**ZNF729 (Zinc finger protein 729), Homo sapiens**

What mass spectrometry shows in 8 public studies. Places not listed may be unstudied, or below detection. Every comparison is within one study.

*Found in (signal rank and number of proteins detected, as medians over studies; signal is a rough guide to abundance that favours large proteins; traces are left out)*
• trophectoderm-like cells	rank 2300 of 8600 (1 study)
• MFM223 and MDA-MB-231 cells	rank 2300 of 6900 (1 study)
• naive pluripotent stem cells	rank 1900 of 4300 (1 study)
• BT-474 cells	rank 2800 of 4800 (1 study)
• iPSC-derived cardiomyocytes	rank 4300 of 11000 (1 study)
• Huh7 cells (Homo sapiens with MERS coronavirus)	rank 4500 of 6900 (1 study)

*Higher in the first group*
• human induced pluripotent stem cells differentiated into keratinocytes in culture | day 17 of differentiation vs day 0 | quantified only in Day 17 (n=5)

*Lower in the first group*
• human NCI-H1944 lung adenocarcinoma cells | IFN-γ (48 h) vs no IFN-γ, both with negative control siRNA | 1.6× (n=3)
• human naive pluripotent stem cells differentiated in 2D culture toward trophectoderm | 2% DMSO vs N2B27 medium without DMSO | 1.6×